Title: ten-1 – Teneurin-1 in Caenorhabditis elegans [H1ZUX0]

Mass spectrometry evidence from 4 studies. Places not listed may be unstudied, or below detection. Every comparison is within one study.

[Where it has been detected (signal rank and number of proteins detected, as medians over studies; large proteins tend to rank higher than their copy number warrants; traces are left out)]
young adult — no. 3400 of 5400 (1 study)

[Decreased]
whole L1 larvae of Caenorhabditis elegans lin-52(n771) mutants | UV-B (60 mJ/cm2, 6 h) vs mock treatment | 1.7-fold (n=5)
whole Caenorhabditis elegans worms | ufd-3 mutant vs wild type | 1.5-fold (n=3)

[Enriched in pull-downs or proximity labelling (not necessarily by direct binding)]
streptavidin pull-downs from whole-worm lysates of Caenorhabditis elegans | SUTU-7::TurboID pull-down vs rab-3 promoter TurboID control pull-down | 39-fold (n=3)